## Nup43 (LOC683983 protein) in Rattus norvegicus

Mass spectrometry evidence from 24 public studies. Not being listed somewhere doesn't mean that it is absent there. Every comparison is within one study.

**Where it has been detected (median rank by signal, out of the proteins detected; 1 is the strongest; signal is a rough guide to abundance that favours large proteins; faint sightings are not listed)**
heart primordium  no. 1100 of 7200 (1 study)
primitive heart tube  no. 1200 of 7100 (1 study)
thymus  no. 1300 of 3800 (1 study)
INS-1E cells  no. 2500 of 10000 (1 study)
INS-1 cells  no. 2100 of 5000 (1 study)
atrial cardiomyocytes  no. 2000 of 4400 (1 study)
PC12 cells  no. 1800 of 3700 (2 studies, 1800 to 1900)
bone marrow mesenchymal stromal cells  no. 2900 of 7300 (1 study)
astrocytes  no. 2100 of 3700 (1 study)
cultured neuronal cells  no. 2800 of 6300 (1 study)
cardiomyocytes  no. 2300 of 4000 (1 study)
NR8383 cells  no. 2900 of 6000 (1 study)
R28 cells  no. 2600 of 4200 (1 study)
neurointermediate lobe of pituitary  no. 3600 of 7000 (1 study)
glomerulus  no. 3500 of 6200 (1 study)
kidney  no. 4000 of 7600 (2 studies, 3900 to 4100)
heart  no. 4000 of 6500 (2 studies, 3800 to 4100)
kidney tubules  no. 3800 of 5900 (1 study)
right atrium  no. 3800 of 5700 (1 study)
left ventricle  no. 3700 of 5400 (1 study)
testis  no. 3800 of 5600 (1 study)
left atrium  no. 3800 of 5600 (1 study)
hippocampus  no. 5100 of 8900 (2 studies, 4800 to 5400)

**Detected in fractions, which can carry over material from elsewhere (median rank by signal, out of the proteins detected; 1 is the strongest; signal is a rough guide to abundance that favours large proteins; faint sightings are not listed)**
INS-1E cells, nucleus  no. 320 of 9300 (1 study)
INS-1E cells, cytoplasm  no. 1900 of 6800 (1 study)

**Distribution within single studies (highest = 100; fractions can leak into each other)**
fractions of INS-1E cells: nucleus 100, cytoplasm 6, whole 5, membranes 1

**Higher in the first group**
membrane-enriched fraction of rat L6 myoblast cell line differentiated into myotubes; 3 days of differentiation vs undifferentiated myoblasts: 1.5x (n=3)
membrane-enriched fraction of rat L6 myoblast cell line differentiated into myotubes; 7-day myotubes vs undifferentiated myoblasts: 1.5x (n=3)
rat RCS chondrosarcoma cells; Torin1 vs untreated, wild type: 1.7x (n=4)

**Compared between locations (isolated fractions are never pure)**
Rattus norvegicus INS-1E cells; membrane fraction vs total lysate: 13x lower (n=3)
Rattus norvegicus INS-1E cells; nucleus vs total lysate: 18x higher (n=3)